Title: MTERF3 – Transcription termination factor 3, mitochondrial in Gallus gallus [Q5ZJC8]

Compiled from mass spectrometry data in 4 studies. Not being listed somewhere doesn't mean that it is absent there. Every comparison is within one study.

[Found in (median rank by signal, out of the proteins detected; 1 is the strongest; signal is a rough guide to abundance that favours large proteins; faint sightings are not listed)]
- DT40 cells  rank 1900 of 5100 (2 studies, 1300 to 2600)
- midbrain  rank 3100 of 5800 (1 study)

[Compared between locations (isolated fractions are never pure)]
- migrasomes (trypsin) vs cell body, in Gallus gallus embryo cells: 1.9x higher (n=2)